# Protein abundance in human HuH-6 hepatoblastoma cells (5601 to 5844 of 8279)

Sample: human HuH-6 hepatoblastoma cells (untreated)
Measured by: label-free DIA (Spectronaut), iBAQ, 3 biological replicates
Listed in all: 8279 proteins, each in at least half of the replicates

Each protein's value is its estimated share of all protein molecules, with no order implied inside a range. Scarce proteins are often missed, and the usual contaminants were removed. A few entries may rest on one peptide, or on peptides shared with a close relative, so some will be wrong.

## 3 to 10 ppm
Multidrug resistance-associated protein 1 (ABCC1); BRCA1-A complex subunit Abraxas 1 (ABRAXAS1); Adrenocortical dysplasia protein homolog (ACD); A-kinase anchor protein 9 (AKAP9); Probable phospholipid-transporting ATPase IIA (ATP9A); Beclin-1 (BECN1); Protein bicaudal D homolog 1 (BICD1); Biogenesis of lysosome-related organelles complex 1 subunit 5 (BLOC1S5).
Bromodomain-containing protein 2 (BRD2); Bromodomain-containing protein 7 (BRD7); Uncharacterized protein C19orf47 (C19orf47); Calcium/calmodulin-dependent protein kinase kinase 2 (CAMKK2); Guided entry of tail-anchored proteins factor CAMLG (CAMLG); Calmodulin-regulated spectrin-associated protein 1 (CAMSAP1); Caspase recruitment domain-containing protein 19 (CARD19); Serine/threonine-protein kinase MRCK gamma (CDC42BPG).
Cell division cycle-associated protein 7 (CDCA7); CDK5 regulatory subunit-associated protein 2 (CDK5RAP2); Histone H3-like centromeric protein A (CENPA); Chondroitin sulfate synthase 2 (CHPF); H(+)/Cl(-) exchange transporter 7 (CLCN7); Claudin-4 (CLDN4); Collagen alpha-1(IV) chain (COL4A1); Ubiquinone biosynthesis O-methyltransferase, mitochondrial (COQ3).
Cellular retinoic acid-binding protein 1 (CRABP1); CREB-regulated transcription coactivator 1 (CRTC1); Deoxyguanosine kinase, mitochondrial (DGUOK); Probable ATP-dependent RNA helicase DHX34 (DHX34); Dystonin (DST); Receptor-binding cancer antigen expressed on SiSo cells (EBAG9); Histone-lysine N-methyltransferase EHMT2 (EHMT2); Very long chain fatty acid elongase 1 (ELOVL1).
Very long chain fatty acid elongase 7 (ELOVL7); EMILIN-1 (EMILIN1); Protein FAM53C (FAM53C); F-box/WD repeat-containing protein 11 (FBXW11); Fibroblast growth factor 2 (FGF2); FAD-dependent oxidoreductase domain-containing protein 2 (FOXRED2); GRIP and coiled-coil domain-containing protein 1 (GCC1); Glycerophosphodiester phosphodiesterase 1 (GDE1).
Glycolipid transfer protein domain-containing protein 2 (GLTPD2); Glucocorticoid modulatory element-binding protein 2 (GMEB2); Golgin subfamily A member 1 (GOLGA1); G patch domain-containing protein 1 (GPATCH1); Protein Aster-A (GRAMD1A); HIRA-interacting protein 3 (HIRIP3); Homeobox protein Hox-B6 (HOXB6); Protein HTATIP2 (HTATIP2).
Serine protease HTRA3 (HTRA3); Checkpoint protein HUS1 (HUS1); Intraflagellar transport protein 22 homolog (IFT22); Insulin receptor (INSR); Integrator complex subunit 6 (INTS6); Kelch-like ECH-associated protein 1 (KEAP1); KH domain-containing, RNA-binding, signal transduction-associated protein 3 (KHDRBS3); Kinesin-like protein KIF3B (KIF3B).
Kinesin light chain 3 (KLC3); Krueppel-like factor 16 (KLF16); Kynurenine--oxoglutarate transaminase 1 (KYAT1); Lipid droplet-associated hydrolase (LDAH); DISP complex protein LRCH3 (LRCH3); Volume-regulated anion channel subunit LRRC8E (LRRC8E); Lysozyme C (LYZ); Mitogen-activated protein kinase kinase kinase 7 (MAP3K7).
Mitogen-activated protein kinase 12 (MAPK12); Methyltransferase-like 26 (METTL26); Protein-L-histidine N-pros-methyltransferase (METTL9); Calcium uptake protein 1, mitochondrial (MICU1); MIT domain-containing protein 1 (MITD1); MAP kinase-interacting serine/threonine-protein kinase 1 (MKNK1); Mitochondrial amidoxime reducing component 2 (MTARC2); Phosphatidylinositol-3,5-bisphosphate 3-phosphatase MTMR14 (MTMR14).
NADPH-dependent diflavin oxidoreductase 1 (NDOR1); NHL repeat-containing protein 3 (NHLRC3); Histone-lysine N-methyltransferase NSD2 (NSD2); tRNA N6-adenosine threonylcarbamoyltransferase, mitochondrial (OSGEPL1); Oxidoreductase NAD-binding domain-containing protein 1 (OXNAD1); Programmed cell death protein 4 (PDCD4); 3-phosphoinositide-dependent protein kinase 1 (PDPK1); All trans-polyprenyl-diphosphate synthase PDSS2 (PDSS2).
Protein PET117 homolog, mitochondrial (PET117); 6-phosphofructo-2-kinase/fructose-2,6-bisphosphatase 2 (PFKFB2); Geranylgeranyl transferase type-1 subunit beta (PGGT1B); CDP-diacylglycerol--glycerol-3-phosphate 3-phosphatidyltransferase, mitochondrial (PGS1); Phosphorylase b kinase regulatory subunit alpha, liver isoform (PHKA2); Phosphorylase b kinase regulatory subunit beta (PHKB); Protein PIGBOS1 (PIGBOS1); GPI ethanolamine phosphate transferase 3, catalytic subunit (PIGO).
Phosphatidylinositol 3-kinase regulatory subunit alpha (PIK3R1); 1-phosphatidylinositol 4,5-bisphosphate phosphodiesterase delta-3 (PLCD3); PMS1 protein homolog 1 (PMS1); Patatin-like phospholipase domain-containing protein 6 (PNPLA6); DNA-directed RNA polymerase I subunit RPA12 (POLR1H); Protein O-linked-mannose beta-1,2-N-acetylglucosaminyltransferase 1 (POMGNT1); Serine/threonine-protein phosphatase 2A 56 kDa regulatory subunit beta isoform (PPP2R5B); Protein kinase C alpha type (PRKCA).
Tyrosine-protein phosphatase non-receptor type 9 (PTPN9); Rab-3A-interacting protein (RAB3IP); E3 ubiquitin-protein ligase RBBP6 (RBBP6); Arginine-glutamic acid dipeptide repeats protein (RERE); E3 ubiquitin-protein transferase RMND5A (RMND5A); Secretory carrier-associated membrane protein 5 (SCAMP5); Histone-lysine N-methyltransferase SETDB2 (SETDB2); Sialate O-acetylesterase (SIAE).
NAD-dependent protein deacylase sirtuin-6 (SIRT6); Glucose-6-phosphate exchanger SLC37A4 (SLC37A4); Serine/threonine-protein kinase SMG1 (SMG1); Nonsense-mediated mRNA decay factor SMG5 (SMG5); Transcription factor SOX-17 (SOX17); Sushi repeat-containing protein SRPX (SRPX); Signal transducer and activator of transcription 5B (STAT5B); Succinyl-CoA:glutarate CoA-transferase (SUGCT).
Synaptojanin-1 (SYNJ1); Transcription initiation factor TFIID subunit 8 (TAF8); T-complex protein 11-like protein 1 (TCP11L1); Serine/threonine-protein kinase tousled-like 1 (TLK1); Transmembrane protein 135 (TMEM135); Tonsoku-like protein (TONSL); Tetraspanin-9 (TSPAN9); 18S rRNA aminocarboxypropyltransferase (TSR3).
E3 ubiquitin-protein ligase UBR2 (UBR2); Ubiquitin carboxyl-terminal hydrolase 25 (USP25); Vacuolar protein sorting-associated protein 37A (VPS37A); Serine/threonine-protein kinase VRK3 (VRK3); WD repeat-containing protein 81 (WDR81); WAS/WASL-interacting protein family member 3 (WIPF3); Exportin-4 (XPO4); Ubiquitin thioesterase OTU1 (YOD1).
Zinc finger CCCH domain-containing protein 13 (ZC3H13); Palmitoyltransferase ZDHHC20 (ZDHHC20); mRNA decay activator protein ZFP36L2 (ZFP36L2); Zinc finger TRAF-type-containing protein 1 (ZFTRAF1); Zinc finger MYM-type protein 2 (ZMYM2); Zinc finger protein 217 (ZNF217); Zinc finger protein 24 (ZNF24); Zinc finger protein 384 (ZNF384).

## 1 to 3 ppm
Acyl-coenzyme A synthetase ACSM2B, mitochondrial (ACSM2B); Adhesion G-protein coupled receptor G1 (ADGRG1); Arf-GAP with GTPase, ANK repeat and PH domain-containing protein 3 (AGAP3); AP-1 complex subunit sigma-2 (AP1S2); Arginase-1 (ARG1); Arylsulfatase B (ARSB); Activating transcription factor 7-interacting protein 1 (ATF7IP); Autophagy-related protein 9A (ATG9A); BolA-like protein 1 (BOLA1); Coiled-coil domain-containing protein 117 (CCDC117); Leukocyte surface antigen CD47 (CD47); Cytidine deaminase (CDA).
CDC42 small effector protein 1 (CDC42SE1); Centromere protein O (CENPO); Centrin-3 (CETN3); Cholinephosphotransferase 1 (CHPT1); Cytoskeleton-associated protein 2-like (CKAP2L); Tetranectin (CLEC3B); COMM domain-containing protein 8 (COMMD8); CBP80/20-dependent translation initiation factor (CTIF); Cytochrome P450 4F11 (CYP4F11); DDB1- and CUL4-associated factor 10 (DCAF10); DDB1- and CUL4-associated factor 11 (DCAF11); m7GpppN-mRNA hydrolase (DCP2).
Differentially expressed in FDCP 6 homolog (DEF6); Diacylglycerol kinase alpha (DGKA); ATP synthase subunit s, mitochondrial (DMAC2L); DNL-type zinc finger protein (DNLZ); Segment polarity protein dishevelled homolog DVL-1 (DVL1); Dual specificity tyrosine-phosphorylation-regulated kinase 1A (DYRK1A); Band 4.1-like protein 3 (EPB41L3); Receptor tyrosine-protein kinase erbB-2 (ERBB2); ETS translocation variant 3 (ETV3); Flt3-interacting zinc finger protein 1 (FIZ1); Glucose-6-phosphatase 3 (G6PC3); Polypeptide N-acetylgalactosaminyltransferase 4 (GALNT4).
Glutathione hydrolase 7 (GGT7); Guanine nucleotide-binding protein subunit beta-4 (GNB4); Protein GOLM2 (GOLM2); Golgi reassembly-stacking protein 1 (GORASP1); G patch domain-containing protein 8 (GPATCH8); GrpE protein homolog 2, mitochondrial (GRPEL2); Protein deacetylase HDAC6 (HDAC6); Protein HIRA (HIRA); Heparan-sulfate 6-O-sulfotransferase 2 (HS6ST2); Integrator complex subunit 4 (INTS4); Importin-11 (IPO11); Probable E3 ubiquitin-protein ligase IRF2BPL (IRF2BPL).
KN motif and ankyrin repeat domain-containing protein 2 (KANK2); BTB/POZ domain-containing adapter for CUL3-mediated RhoA degradation protein 3 (KCTD10); Lysine-specific demethylase 5A (KDM5A); LHFPL tetraspan subfamily member 2 protein (LHFPL2); Leucine-rich repeat protein 1 (LRR1); Macoilin (MACO1); C-Jun-amino-terminal kinase-interacting protein 3 (MAPK8IP3); E3 ubiquitin-protein ligase MARCHF5 (MARCHF5); Male-enhanced antigen 1 (MEA1); Methyl-CpG-binding protein 2 (MECP2); Mediator of RNA polymerase II transcription subunit 22 (MED22); MICAL-like protein 2 (MICALL2).
E3 ubiquitin-protein ligase Midline-1 (MID1); MIF4G domain-containing protein (MIF4GD); Malonyl-CoA decarboxylase, mitochondrial (MLYCD); Multivesicular body subunit 12B (MVB12B); Unconventional myosin-IXb (MYO9B); NBAS subunit of NRZ tethering complex (NBAS); Merlin (NF2); Nuclear factor 1 C-type (NFIC); Uncharacterized protein NKAPD1 (NKAPD1); PHD finger protein 10 (PHF10); PH-interacting protein (PHIP); 1-phosphatidylinositol 4,5-bisphosphate phosphodiesterase delta-1 (PLCD1).
Pleckstrin homology domain-containing family A member 7 (PLEKHA7); DNA-directed RNA polymerase III subunit RPC5 (POLR3E); Protoporphyrinogen oxidase (PPOX); DNA repair and recombination protein RAD54B (RAD54B); Ral GTPase-activating protein subunit beta (RALGAPB); RanBP-type and C3HC4-type zinc finger-containing protein 1 (RBCK1); Retinol-binding protein 1 (RBP1); DNA-binding protein REPIN1 (REPIN1); Ribonuclease P protein subunit p25 (RPP25); Histone deacetylase complex subunit SAP30L (SAP30L); Syndecan-2 (SDC2); Protein transport protein Sec16B (SEC16B).
N-sulphoglucosamine sulphohydrolase (SGSH); Solute carrier family 2, facilitated glucose transporter member 6 (SLC2A6); Solute carrier family 38 member 10 (SLC38A10); Snurportin-1 (SNUPN); Sorbin and SH3 domain-containing protein 1 (SORBS1); Spindlin interactor and repressor of chromatin-binding protein (SPINDOC); Protein sprouty homolog 4 (SPRY4); Transcription initiation factor TFIID subunit 9B (TAF9B); Protein TANC1 (TANC1); Transmembrane protein 169 (TMEM169); Trimeric intracellular cation channel type B (TMEM38B); E3 ubiquitin-protein ligase TRIM65 (TRIM65).
tRNA selenocysteine 1-associated protein 1 (TRNAU1AP); Tuberin (TSC2); Thioredoxin-like protein 4B (TXNL4B); Vam6/Vps39-like protein (VPS39); Vacuolar protein sorting-associated protein 41 homolog (VPS41); WD repeat-containing protein 41 (WDR41); GATOR2 complex protein WDR59 (WDR59); Protein Wiz (WIZ); Xylosyltransferase 2 (XYLT2); Protein YIPF1 (YIPF1); Zinc finger matrin-type protein 2 (ZMAT2); Zinc finger protein 148 (ZNF148).